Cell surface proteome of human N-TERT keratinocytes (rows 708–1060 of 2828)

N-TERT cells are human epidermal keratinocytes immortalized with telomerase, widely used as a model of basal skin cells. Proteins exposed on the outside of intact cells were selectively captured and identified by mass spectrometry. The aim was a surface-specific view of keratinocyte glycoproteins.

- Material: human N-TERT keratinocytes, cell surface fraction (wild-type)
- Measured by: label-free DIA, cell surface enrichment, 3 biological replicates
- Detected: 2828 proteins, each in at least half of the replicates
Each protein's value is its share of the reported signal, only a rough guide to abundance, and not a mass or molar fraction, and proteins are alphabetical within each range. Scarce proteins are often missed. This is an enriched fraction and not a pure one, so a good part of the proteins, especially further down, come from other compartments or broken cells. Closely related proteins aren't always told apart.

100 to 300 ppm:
- ACOX3, Peroxisomal acyl-coenzyme A oxidase 3 — known location: peroxisome
- ACSL4, Long-chain-fatty-acid--CoA ligase 4 — known location: mitochondrion and peroxisome
- ALDH7A1, Alpha-aminoadipic semialdehyde dehydrogenase — known location: cytoplasm and cytosol
- ALG5, Dolichyl-phosphate beta-glucosyltransferase — known location: endoplasmic reticulum
- APP, Amyloid-beta precursor protein — known location: cell membrane and membrane
- ARL8A/ARL8B, ADP-ribosylation factor-like protein 8A — known location: late endosome membrane and lysosome
- ATP1A3, Sodium/potassium-transporting ATPase subunit alpha-3 — known location: cell membrane
- ATP2C1, Calcium-transporting ATPase type 2C member 1 — known location: Golgi
- ATP5MK, ATP synthase F(0) complex subunit k, mitochondrial — known location: mitochondrion
- CADM1, Cell adhesion molecule 1 — known location: cell membrane and synapse
- CAST, Calpastatin
- CLPTM1, Putative lipid scramblase CLPTM1 — known location: membrane
- CLTB, Clathrin light chain B — known location: cytoplasmic vesicle membrane and membrane
- CNN2, Calponin-2
- CNPY2, Protein canopy homolog 2 — known location: endoplasmic reticulum
- COPG1, Coatomer subunit gamma-1 — known location: cytoplasm and Golgi
- DGKA, Diacylglycerol kinase alpha — known location: cytoplasm and cytosol
- DHRS4, Dehydrogenase/reductase SDR family member 4 — known location: peroxisome and nucleus
- DSC1, Desmocollin-1 — known location: cell membrane and cell junction
- DSG2, Desmoglein-2 — known location: cell membrane and cell junction
- EPS8L2, Epidermal growth factor receptor kinase substrate 8-like protein 2 — known location: cytoplasm and cell projection
- ERBB3, Receptor tyrosine-protein kinase erbB-3 — known location: cell membrane and secreted
- ERGIC1, Endoplasmic reticulum-Golgi intermediate compartment protein 1 — known location: endoplasmic reticulum and Golgi
- EZR, Ezrin — known location: apical cell membrane and cell projection
- FKBP1A, Peptidyl-prolyl cis-trans isomerase FKBP1A — known location: cytoplasm and cytosol
- FLNC, Filamin-C — known location: cytoplasm and membrane
- FXR1, RNA-binding protein FXR1 — known location: cytoplasm and cytoplasmic ribonucleoprotein granule
- GAS6, Growth arrest-specific protein 6 — known location: secreted
- GNA13, Guanine nucleotide-binding protein subunit alpha-13 — known location: cell membrane and melanosome
- GNG12, Guanine nucleotide-binding protein G(I)/G(S)/G(O) subunit gamma-12 — known location: cell membrane
- GPHN, Gephyrin — known location: postsynaptic cell membrane and cell membrane
- GRN, Progranulin — known location: secreted and lysosome
- HACD3, Very-long-chain (3R)-3-hydroxyacyl-CoA dehydratase 3 — known location: endoplasmic reticulum
- HNRNPU, Heterogeneous nuclear ribonucleoprotein U — known location: nucleus and chromosome
- HSDL2, Hydroxysteroid dehydrogenase-like protein 2 — known location: peroxisome and mitochondrion
- IARS2, Isoleucine--tRNA ligase, mitochondrial — known location: mitochondrion
- IDH2, Isocitrate dehydrogenase [NADP], mitochondrial — known location: mitochondrion
- IGSF8, Immunoglobulin superfamily member 8 — known location: cell membrane
- IL17RA, Interleukin-17 receptor A — known location: cell membrane and secreted
- INF2, Inverted formin-2 — known location: cytoplasm and perinuclear region
- ITFG1, T-cell immunomodulatory protein — known location: secreted and membrane
- KHSRP, Far upstream element-binding protein 2 — known location: nucleus and cytoplasm
- KRT16, Keratin, type I cytoskeletal 16
- LAD1, Ladinin-1 — known location: secreted and extracellular space
- LLGL1, Lethal(2) giant larvae protein homolog 1 — known location: early endosome membrane and Golgi
- LRRC8C, Volume-regulated anion channel subunit LRRC8C — known location: cell membrane and endoplasmic reticulum
- MARVELD2, MARVEL domain-containing protein 2 — known location: cell membrane and cell junction
- MBOAT7, Membrane-bound acylglycerophosphatidylinositol O-acyltransferase MBOAT7 — known location: endoplasmic reticulum
- MDH1, Malate dehydrogenase, cytoplasmic — known location: cytoplasm and cytosol
- MGRN1, E3 ubiquitin-protein ligase MGRN1 — known location: early endosome and cytoplasm
- MISP, Mitotic interactor and substrate of PLK1 — known location: cell junction and focal adhesion
- NDUFA10, NADH dehydrogenase [ubiquinone] 1 alpha subcomplex subunit 10, mitochondrial — known location: mitochondrion
- NECTIN3, Nectin-3 — known location: cell membrane and postsynaptic cell membrane
- NENF, Neudesin — known location: secreted and extracellular space
- NGFR, Tumor necrosis factor receptor superfamily member 16 — known location: cell membrane and cytoplasm
- NRAS/HRAS, GTPase NRas — known location: cell membrane and Golgi
- NSF, Vesicle-fusing ATPase — known location: cytoplasm
- PCDH1, Protocadherin-1 — known location: cell junction and cell membrane
- PDCD6IP, Programmed cell death 6-interacting protein — known location: cytoplasm and cytosol
- PDHB, Pyruvate dehydrogenase E1 component subunit beta, mitochondrial — known location: mitochondrion
- PEX14, Peroxisomal membrane protein PEX14 — known location: peroxisome
- PHB1, Prohibitin 1 — known location: mitochondrion and nucleus
- PLAU, Urokinase-type plasminogen activator — known location: secreted
- PLSCR1, Phospholipid scramblase 1 — known location: cell membrane and nucleus
- PMPCB, Mitochondrial-processing peptidase subunit beta — known location: mitochondrion
- PPP1R13L, RelA-associated inhibitor — known location: cytoplasm and nucleus
- PPP2R1A, Serine/threonine-protein phosphatase 2A 65 kDa regulatory subunit A alpha isoform — known location: cytoplasm and nucleus
- PRKDC, DNA-dependent protein kinase catalytic subunit — known location: nucleus and nucleolus
- PTPRZ1, Receptor-type tyrosine-protein phosphatase zeta — known location: cell membrane and secreted
- RAB1A, Ras-related protein Rab-1A — known location: Golgi and endoplasmic reticulum
- RAB25, Ras-related protein Rab-25 — known location: cell membrane and cytoplasmic vesicle
- RAB32, Ras-related protein Rab-32 — known location: mitochondrion and cytoplasmic vesicle
- RAB34, Ras-related protein Rab-34 — known location: cytoplasm and Golgi
- RAB3GAP2, Rab3 GTPase-activating protein non-catalytic subunit — known location: cytoplasm and endoplasmic reticulum
- RACK1, Small ribosomal subunit protein RACK1 — known location: cell membrane and cytoplasm
- RALA/RALB, Ras-related protein Ral-A — known location: cell membrane and cleavage furrow
- RANBP2, E3 SUMO-protein ligase RanBP2 — known location: nucleus and nuclear pore complex
- RAP1BL/RAP1B, Ras-related protein Rap-1b-like protein — known location: cell membrane and cytoplasm
- RBBP4/RBBP7, Histone-binding protein RBBP4 — known location: nucleus and chromosome
- RETSAT, All-trans-retinol 13,14-reductase — known location: endoplasmic reticulum
- RHOA, Transforming protein RhoA — known location: cell membrane and cytoplasm
- RHOT2, Mitochondrial Rho GTPase 2 — known location: mitochondrion
- RNF149, E3 ubiquitin-protein ligase RNF149 — known location: membrane
- RUVBL1, RuvB-like 1 — known location: nucleus and nucleoplasm
- SEC24C, Protein transport protein Sec24C — known location: cytoplasmic vesicle and copii-coated vesicle membrane
- SEC61A1, Protein transport protein Sec61 subunit alpha isoform 1 — known location: endoplasmic reticulum
- SEMA4B, Semaphorin-4B — known location: membrane
- SORL1, Sortilin-related receptor — known location: Golgi and endosome membrane
- SPTBN1, Spectrin beta chain, non-erythrocytic 1 — known location: cytoplasm and cytoskeleton
- SRPRB, Signal recognition particle receptor subunit beta — known location: endoplasmic reticulum
- SSR4, Translocon-associated protein subunit delta — known location: endoplasmic reticulum
- STT3B, Dolichyl-diphosphooligosaccharide--protein glycosyltransferase subunit STT3B — known location: endoplasmic reticulum
- TAP2, Antigen peptide transporter 2 — known location: endoplasmic reticulum
- TCAF2, TRPM8 channel-associated factor 2 — known location: cell membrane
- TGFBR2, TGF-beta receptor type-2 — known location: cell membrane and membrane raft
- THRAP3, Thyroid hormone receptor-associated protein 3 — known location: nucleus and nucleoplasm
- TLN1, Talin-1 — known location: cell projection and ruffle membrane
- TLR2, Toll-like receptor 2 — known location: membrane and cytoplasmic vesicle
- TMED5, Transmembrane emp24 domain-containing protein 5 — known location: endoplasmic reticulum and Golgi
- TMEM40, Transmembrane protein 40 — known location: membrane
- TNS4, Tensin-4 — known location: cell junction and focal adhesion
- TSFM, Elongation factor Ts, mitochondrial — known location: mitochondrion
- UQCRC1, Cytochrome b-c1 complex subunit 1, mitochondrial — known location: mitochondrion
- VAMP3, Vesicle-associated membrane protein 3 — known location: early endosome membrane and recycling endosome membrane
- VAMP7, Vesicle-associated membrane protein 7 — known location: cytoplasmic vesicle and secretory vesicle membrane
- VDAC3, Non-selective voltage-gated ion channel VDAC3 — known location: mitochondrion and membrane
- XPO1, Exportin-1 — known location: cytoplasm and nucleus
- ZC3HC1, Zinc finger C3HC-type protein 1 — known location: nucleus
- ZDHHC5, Palmitoyltransferase ZDHHC5 — known location: cell membrane and synapse

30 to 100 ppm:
- ABCA1, Phospholipid-transporting ATPase ABCA1 — known location: cell membrane and endosome
- ACAA1, 3-ketoacyl-CoA thiolase, peroxisomal — known location: peroxisome
- ACACB/ACACA, Acetyl-CoA carboxylase 2 — known location: mitochondrion
- ACAD9, Complex I assembly factor ACAD9, mitochondrial — known location: mitochondrion
- ACADVL, Very long-chain specific acyl-CoA dehydrogenase, mitochondrial — known location: mitochondrion
- ACAT1, Acetyl-CoA acetyltransferase, mitochondrial — known location: mitochondrion
- ACOT4, Peroxisomal succinyl-coenzyme A thioesterase — known location: peroxisome
- ACOT7, Cytosolic acyl coenzyme A thioester hydrolase — known location: cytoplasm and cytosol
- ACTR1A, Alpha-centractin — known location: cytoplasm and cytoskeleton
- ACTR3, Actin-related protein 3 — known location: cytoplasm and cytoskeleton
- AHSA1, Activator of 90 kDa heat shock protein ATPase homolog 1 — known location: cytoplasm and cytosol
- ALDH3A2, Aldehyde dehydrogenase family 3 member A2 — known location: microsome membrane and endoplasmic reticulum
- ALDOA, Fructose-bisphosphate aldolase A — known location: cytoplasm and myofibril
- ALG1, Chitobiosyldiphosphodolichol beta-mannosyltransferase — known location: endoplasmic reticulum
- ANKRD13A, Ankyrin repeat domain-containing protein 13A — known location: cell membrane and late endosome
- ANTXR1, Anthrax toxin receptor 1 — known location: cell membrane and cell projection
- ANXA5, Annexin A5
- AP1G1, AP-1 complex subunit gamma-1 — known location: Golgi and cytoplasmic vesicle
- ARL3, ADP-ribosylation factor-like protein 3 — known location: Golgi and cytoplasm
- ARPC1A, Actin-related protein 2/3 complex subunit 1A — known location: cytoplasm and cytoskeleton
- ARPC1B, Actin-related protein 2/3 complex subunit 1B — known location: cytoplasm and cytoskeleton
- ARPC4, Actin-related protein 2/3 complex subunit 4 — known location: cytoplasm and cytoskeleton
- ASPH, Aspartyl/asparaginyl beta-hydroxylase — known location: endoplasmic reticulum and sarcoplasmic reticulum membrane
- ATAD1, Outer mitochondrial transmembrane helix translocase — known location: mitochondrion and peroxisome
- ATG9A, Autophagy-related protein 9A — known location: preautophagosomal structure membrane and cytoplasmic vesicle
- ATL3, Atlastin-3 — known location: endoplasmic reticulum
- ATP5F1C, ATP synthase F(1) complex subunit gamma, mitochondrial — known location: mitochondrion
- ATP5F1D, ATP synthase F(1) complex subunit delta, mitochondrial — known location: mitochondrion
- ATP5MF, ATP synthase F(0) complex subunit f, mitochondrial — known location: mitochondrion
- ATP5PD, ATP synthase peripheral stalk subunit d, mitochondrial — known location: mitochondrion
- ATP6V1A, V-type proton ATPase catalytic subunit A — known location: cytoplasm and cytosol
- BCLAF1, Bcl-2-associated transcription factor 1 — known location: cytoplasm and nucleus
- BZW1, eIF5-mimic protein 2
- CAPN1, Calpain-1 catalytic subunit — known location: cytoplasm and cell membrane
- CAPN2, Calpain-2 catalytic subunit — known location: cytoplasm and cell membrane
- CAPZA2, F-actin-capping protein subunit alpha-2
- CBX3, Chromobox protein homolog 3 — known location: nucleus
- CBX5, Chromobox protein homolog 5 — known location: nucleus and chromosome
- CCT3, T-complex protein 1 subunit gamma — known location: cytoplasm
- CD320, CD320 antigen — known location: cell membrane
- CDC37, Hsp90 co-chaperone Cdc37 — known location: cytoplasm
- CDIPT, CDP-diacylglycerol--inositol 3-phosphatidyltransferase — known location: endoplasmic reticulum and cell membrane
- CHCHD2, Coiled-coil-helix-coiled-coil-helix domain-containing protein 2 — known location: nucleus and mitochondrion
- CLCC1, Chloride channel CLIC-like protein 1 — known location: endoplasmic reticulum
- CLDND1, Claudin domain-containing protein 1 — known location: cell junction and tight junction
- CLINT1, Clathrin interactor 1 — known location: cytoplasm and perinuclear region
- CMC4, Cx9C motif-containing protein 4 — known location: mitochondrion
- COPB2, Coatomer subunit beta' — known location: cytoplasm and cytosol
- COX20, Cytochrome c oxidase assembly protein COX20, mitochondrial — known location: mitochondrion
- CRELD2, Protein disulfide isomerase CRELD2 — known location: endoplasmic reticulum
- CRIM1, Cysteine-rich motor neuron 1 protein — known location: secreted and cell membrane
- CRYBG1, Beta/gamma crystallin domain-containing protein 1
- CRYZ, Quinone oxidoreductase — known location: cytoplasm
- CSK, Tyrosine-protein kinase CSK — known location: cytoplasm and cell membrane
- CYFIP1, Cytoplasmic FMR1-interacting protein 1 — known location: cytoplasm and perinuclear region
- DDRGK1, DDRGK domain-containing protein 1 — known location: endoplasmic reticulum
- DDX17, Probable ATP-dependent RNA helicase DDX17 — known location: nucleus and nucleolus
- DEGS1, Sphingolipid delta(4)-desaturase DES1 — known location: mitochondrion and endoplasmic reticulum
- DIABLO, Diablo IAP-binding mitochondrial protein — known location: mitochondrion and cytoplasm
- DNAJA1, DnaJ homolog subfamily A member 1 — known location: membrane and cytoplasm
- DNAJA2, DnaJ homolog subfamily A member 2 — known location: membrane
- DSC2, Desmocollin-2 — known location: cell membrane and cell junction
- DST, Dystonin — known location: cytoplasm and cytoskeleton
- EFNA5, Ephrin-A5 — known location: cell membrane and membrane
- EIF4E, Eukaryotic translation initiation factor 4E — known location: cytoplasm and p-body
- EIF5, Eukaryotic translation initiation factor 5 — known location: cytoplasm
- EPHX1, Epoxide hydrolase 1 — known location: microsome membrane and endoplasmic reticulum
- EPRS1, Bifunctional glutamate/proline--tRNA ligase — known location: cytoplasm and cytosol
- ETFA, Electron transfer flavoprotein subunit alpha, mitochondrial — known location: mitochondrion
- EVC, EvC complex member EVC — known location: cell membrane and cytoplasm
- F2R, Proteinase-activated receptor 1 — known location: cell membrane
- FAM162A, Protein FAM162A — known location: mitochondrion
- FAM169A, Soluble lamin-associated protein of 75 kDa — known location: nucleus
- FBN2, Fibrillin-2 — known location: secreted and extracellular space
- FDXR, NADPH:adrenodoxin oxidoreductase, mitochondrial — known location: mitochondrion
- FGFR2, Fibroblast growth factor receptor 2 — known location: cell membrane and Golgi
- FH, Fumarate hydratase, mitochondrial — known location: mitochondrion and cytoplasm
- FKBP2, Peptidyl-prolyl cis-trans isomerase FKBP2 — known location: endoplasmic reticulum
- FKBP5, Peptidyl-prolyl cis-trans isomerase FKBP5 — known location: cytoplasm and nucleus
- FTH1, Ferritin heavy chain — known location: cytoplasm and lysosome
- FUS, RNA-binding protein FUS — known location: nucleus
- FZD7, Frizzled-7 — known location: cell membrane and endosome membrane
- G6PD, Glucose-6-phosphate 1-dehydrogenase — known location: cytoplasm and cytosol
- GAK, Cyclin-G-associated kinase — known location: cytoplasm and perinuclear region
- GALNT1, Polypeptide N-acetylgalactosaminyltransferase 1 — known location: Golgi and secreted
- GALNT6, Polypeptide N-acetylgalactosaminyltransferase 6 — known location: Golgi
- GART, Trifunctional purine biosynthetic protein adenosine-3
- GBF1, Golgi-specific brefeldin A-resistance guanine nucleotide exchange factor 1 — known location: Golgi and endoplasmic reticulum
- GLUD1, Glutamate dehydrogenase 1, mitochondrial — known location: mitochondrion and endoplasmic reticulum
- GNA15, Guanine nucleotide-binding protein subunit alpha-15
- GNPAT, Dihydroxyacetone phosphate acyltransferase — known location: peroxisome
- GOLGA5, Golgin subfamily A member 5 — known location: Golgi
- GOLPH3, Golgi phosphoprotein 3 — known location: Golgi and mitochondrion
- GPR39, G-protein coupled receptor 39 — known location: cell membrane
- GTF2I, General transcription factor II-I — known location: cytoplasm and nucleus
- HDHD5, Haloacid dehalogenase-like hydrolase domain-containing 5
- HDLBP, Vigilin — known location: cytoplasm and nucleus
- HEG1, Protein HEG homolog 1 — known location: cell membrane and cell junction
- HMGCS1, Hydroxymethylglutaryl-CoA synthase, cytoplasmic — known location: cytoplasm
- HNRNPA2B1, Heterogeneous nuclear ribonucleoproteins A2/B1 — known location: nucleus and nucleoplasm
- HSPA4, Heat shock 70 kDa protein 4 — known location: cytoplasm
- HUWE1, E3 ubiquitin-protein ligase HUWE1 — known location: cytoplasm and nucleus
- ICMT, Protein-S-isoprenylcysteine O-methyltransferase — known location: endoplasmic reticulum
- ICOSLG, ICOS ligand — known location: cell membrane
- IDH3A, Isocitrate dehydrogenase [NAD] subunit alpha, mitochondrial — known location: mitochondrion
- ILF3, Interleukin enhancer-binding factor 3 — known location: nucleus and nucleolus
- INSR, Insulin receptor — known location: cell membrane and late endosome
- ITM2C, Integral membrane protein 2C — known location: lysosome and cell membrane
- L2HGDH, L-2-hydroxyglutarate dehydrogenase, mitochondrial — known location: mitochondrion
- LAMB1, Laminin subunit beta-1 — known location: secreted and extracellular space
- LAMC1, Laminin subunit gamma-1 — known location: secreted and extracellular space
- LAMP2, Lysosome-associated membrane glycoprotein 2 — known location: lysosome and endosome membrane
- LAMTOR1, Ragulator complex protein LAMTOR1 — known location: lysosome and late endosome membrane
- LETM1, Mitochondrial proton/calcium exchanger protein — known location: mitochondrion
- LGR4, Leucine-rich repeat-containing G-protein coupled receptor 4 — known location: cell membrane
- LNPK, Endoplasmic reticulum junction formation protein lunapark — known location: endoplasmic reticulum
- LOXL2, Lysyl oxidase homolog 2 — known location: secreted and extracellular space
- LPCAT2, Lysophosphatidylcholine acyltransferase 2 — known location: endoplasmic reticulum and Golgi
- LPCAT3, Lysophospholipid acyltransferase 5 — known location: endoplasmic reticulum
- LRIG3, Leucine-rich repeats and immunoglobulin-like domains protein 3 — known location: cell membrane and cytoplasmic vesicle membrane
- LRRC8A, Volume-regulated anion channel subunit LRRC8A — known location: cell membrane and lysosome
- M6PR, Cation-dependent mannose-6-phosphate receptor — known location: lysosome
- MACF1, Microtubule-actin cross-linking factor 1, isoforms 1/2/3/4/5 — known location: cytoplasm and cytoskeleton
- MAD1L1, Mitotic spindle assembly checkpoint protein MAD1 — known location: nucleus and chromosome
- MAP4, Microtubule-associated protein 4 — known location: cytoplasm and cytoskeleton
- MARS1, Methionine--tRNA ligase, cytoplasmic — known location: cytoplasm and cytosol
- MAVS, Mitochondrial antiviral-signaling protein — known location: mitochondrion and peroxisome
- MCM2, DNA replication licensing factor MCM2 — known location: nucleus and chromosome
- MCM3, DNA replication licensing factor MCM3 — known location: nucleus and chromosome
- MCM7, DNA replication licensing factor MCM7 — known location: nucleus and chromosome
- MESD, LRP chaperone MESD — known location: endoplasmic reticulum
- MICAL2, [F-actin]-monooxygenase MICAL2 — known location: nucleus and cytoplasm
- MSMO1, Methylsterol monooxygenase 1 — known location: endoplasmic reticulum
- MSRB2, Methionine-R-sulfoxide reductase B2, mitochondrial — known location: mitochondrion
- MSRB3, Methionine-R-sulfoxide reductase B3 — known location: endoplasmic reticulum and mitochondrion
- MVP, Major vault protein — known location: cytoplasm and nucleus
- MX1, Interferon-induced GTP-binding protein Mx1 — known location: cytoplasm and endoplasmic reticulum
- MYO1C, Unconventional myosin-Ic — known location: cytoplasm and nucleus
- NAMPT, Nicotinamide phosphoribosyltransferase — known location: nucleus and cytoplasm
- NCLN, BOS complex subunit NCLN — known location: endoplasmic reticulum
- NDUFB4, NADH dehydrogenase [ubiquinone] 1 beta subcomplex subunit 4 — known location: mitochondrion
- NEO1, Neogenin — known location: cell membrane
- NIPSNAP2, Protein NipSnap homolog 2 — known location: mitochondrion
- NME1/NME2, Nucleoside diphosphate kinase A — known location: cytoplasm and nucleus
- NUDC, Nuclear migration protein nudC — known location: cytoplasm and cytoskeleton
- NUMB, Protein numb homolog — known location: cell membrane and endosome membrane
- NUP155, Nuclear pore complex protein Nup155 — known location: nucleus and nuclear pore complex
- ODR4, Protein odr-4 homolog — known location: membrane
- OSBPL8, Oxysterol-binding protein-related protein 8 — known location: endoplasmic reticulum and nucleus
- OSMR, Oncostatin-M-specific receptor subunit beta — known location: membrane
- P3H2, Prolyl 3-hydroxylase 2 — known location: endoplasmic reticulum and sarcoplasmic reticulum
- PALM2AKAP2, PALM2-AKAP2 fusion protein — known location: apical cell membrane
- PANX1, Pannexin-1 — known location: cell membrane and endoplasmic reticulum
- PBXIP1, Pre-B-cell leukemia transcription factor-interacting protein 1 — known location: cytoplasm and cytoskeleton
- PC, Pyruvate carboxylase, mitochondrial — known location: mitochondrion
- PCDH7, Protocadherin-7 — known location: cell membrane
- PDHA1, Pyruvate dehydrogenase E1 component subunit alpha, somatic form, mitochondrial — known location: mitochondrion
- PDLIM5, PDZ and LIM domain protein 5 — known location: postsynaptic density and presynapse
- PDLIM7, PDZ and LIM domain protein 7 — known location: cytoplasm and cytoskeleton
- PITRM1, Presequence protease, mitochondrial — known location: mitochondrion
- PPM1G, Protein phosphatase 1G — known location: cytoplasm and membrane
- PPP1CB, Serine/threonine-protein phosphatase PP1-beta catalytic subunit — known location: cytoplasm and nucleus
- PPP1R12A, Protein phosphatase 1 regulatory subunit 12A — known location: cytoplasm and cytoskeleton
- PPP3CA, Protein phosphatase 3 catalytic subunit alpha — known location: cytoplasm and cell membrane
- PRKAA1, 5'-AMP-activated protein kinase catalytic subunit alpha-1 — known location: cytoplasm and nucleus
- PSAP, Prosaposin — known location: lysosome and secreted
- RAB29, Ras-related protein Rab-7L1 — known location: cell membrane and cytoplasm
- RAB38, Ras-related protein Rab-38 — known location: cell membrane and melanosome
- RAB3GAP1, Rab3 GTPase-activating protein catalytic subunit — known location: cytoplasm and endoplasmic reticulum
- RECK, Reversion-inducing cysteine-rich protein with Kazal motifs — known location: cell membrane
- RO60, RNA-binding protein RO60 — known location: cytoplasm
- RP2, Protein XRP2 — known location: cell membrane and cell projection
- RPL10, Large ribosomal subunit protein uL16 — known location: cytoplasm
- RPS27L, Ribosomal protein eS27-like
- RPS6, Small ribosomal subunit protein eS6 — known location: cytoplasm and nucleus
- RUVBL2, RuvB-like 2 — known location: nucleus and nucleoplasm
- SCCPDH, Saccharopine dehydrogenase-like oxidoreductase
- SEC62, Translocation protein SEC62 — known location: endoplasmic reticulum
- SEC63, Translocation protein SEC63 homolog — known location: endoplasmic reticulum
- SERPINB2, Plasminogen activator inhibitor 2 — known location: cytoplasm and secreted
- SETSIP/SET, Protein SETSIP — known location: cytoplasm and nucleus
- SHMT2, Serine hydroxymethyltransferase, mitochondrial — known location: mitochondrion and cytoplasm
- SLC12A4, Solute carrier family 12 member 4 — known location: cell membrane
- SLC23A2, Solute carrier family 23 member 2 — known location: cell membrane
- SLC25A12, Electrogenic aspartate/glutamate antiporter SLC25A12, mitochondrial — known location: mitochondrion
- SLC25A6, ADP/ATP translocase 3 — known location: mitochondrion and membrane
- SLC26A6, Solute carrier family 26 member 6 — known location: cell membrane and apical cell membrane
- SLC27A4, Long-chain fatty acid transport protein 4 — known location: endoplasmic reticulum
- SLC35B2, Adenosine 3'-phospho 5'-phosphosulfate transporter 1 — known location: Golgi
- SLC38A2, Sodium-coupled neutral amino acid symporter 2 — known location: cell membrane
- SLC39A6, Zinc transporter ZIP6 — known location: cell membrane and cell projection
- SLC5A6, Sodium-dependent multivitamin transporter — known location: cell membrane and apical cell membrane
- SLC6A15, Sodium-dependent neutral amino acid transporter B(0)AT2 — known location: membrane
- SLC6A8, Sodium- and chloride-dependent creatine transporter 1 — known location: cell membrane and apical cell membrane
- SLC7A11, Cystine/glutamate transporter — known location: cell membrane and cell projection
- SLITRK5, SLIT and NTRK-like protein 5 — known location: membrane
- SNRNP200, U5 small nuclear ribonucleoprotein 200 kDa helicase — known location: nucleus
- SPARC, SPARC — known location: secreted and extracellular space
- SPINT2, Kunitz-type protease inhibitor 2 — known location: cell membrane and cytoplasm
- SPNS1, Protein spinster homolog 1 — known location: lysosome and mitochondrion
- SPPL2A, Signal peptide peptidase-like 2A — known location: late endosome membrane and lysosome
- SPTLC2, Serine palmitoyltransferase 2 — known location: endoplasmic reticulum
- SRRM2, Serine/arginine repetitive matrix protein 2 — known location: nucleus
- SRRT, Serrate RNA effector molecule homolog — known location: nucleus and nucleoplasm
- SRSF1, Serine/arginine-rich splicing factor 1 — known location: cytoplasm and nucleus
- SSBP1, Single-stranded DNA-binding protein, mitochondrial — known location: mitochondrion
- STIP1, Stress-induced-phosphoprotein 1 — known location: cytoplasm and nucleus
- STOM, Stomatin — known location: cell membrane and cytoplasm
- STOML2, Stomatin-like protein 2, mitochondrial — known location: cell membrane and mitochondrion
- SULF2, Extracellular sulfatase Sulf-2 — known location: endoplasmic reticulum and Golgi
- SUPT16H, FACT complex subunit SPT16 — known location: nucleus and chromosome
- SVIL, Supervillin — known location: cell membrane and cytoplasm
- TECR, Very-long-chain enoyl-CoA reductase — known location: endoplasmic reticulum
- TFG, Protein TFG — known location: endoplasmic reticulum
- TMED7, Transmembrane emp24 domain-containing protein 7 — known location: endoplasmic reticulum and Golgi
- TMED9, Transmembrane emp24 domain-containing protein 9 — known location: endoplasmic reticulum and Golgi
- TMEM11, Transmembrane protein 11, mitochondrial — known location: mitochondrion
- TMEM154, Transmembrane protein 154 — known location: membrane
- TMEM165, Putative divalent cation/proton antiporter TMEM165 — known location: Golgi
- TMEM51, Transmembrane protein 51 — known location: membrane
- TMX2, Thioredoxin-related transmembrane protein 2 — known location: endoplasmic reticulum and mitochondrion
- TOMM40, Mitochondrial import receptor subunit TOM40 homolog — known location: mitochondrion
- TOR1A, Torsin-1A — known location: endoplasmic reticulum and nucleus
- TPR, Nucleoprotein TPR — known location: nucleus and nuclear pore complex
- TRIM28, Transcription intermediary factor 1-beta — known location: nucleus
- TUBB3, Tubulin beta-3 chain — known location: cytoplasm and cytoskeleton
- TXN, Thioredoxin — known location: nucleus and cytoplasm
- U2AF1, Splicing factor U2AF 35 kDa subunit — known location: nucleus
- UBE2N, Ubiquitin-conjugating enzyme E2 N — known location: nucleus and cytoplasm
- UBQLN4, Ubiquilin-4 — known location: nucleus and cytoplasm
- UBXN4, UBX domain-containing protein 4 — known location: endoplasmic reticulum and nucleus
- ULBP3, UL16-binding protein 3 — known location: cell membrane
- UNC5B, Netrin receptor UNC5B — known location: cell membrane and membrane raft
- UPP1, Uridine phosphorylase 1
- UQCRC2, Cytochrome b-c1 complex subunit 2, mitochondrial — known location: mitochondrion
- USO1, General vesicular transport factor p115 — known location: cytoplasm and cytosol
- USP10, Ubiquitin carboxyl-terminal hydrolase 10 — known location: cytoplasm and nucleus
- VARS1, Valine--tRNA ligase
- VASN, Vasorin — known location: membrane and secreted
- VCAN, Versican core protein — known location: secreted and extracellular space
- VTI1B, Vesicle transport through interaction with t-SNAREs homolog 1B — known location: early endosome membrane and late endosome membrane
- XRCC5, X-ray repair cross-complementing protein 5 — known location: nucleus and nucleolus
- YWHAG, 14-3-3 protein gamma — known location: cytoplasm and cytosol
- ZNF185, Zinc finger protein 185 — known location: cytoplasm and cytoskeleton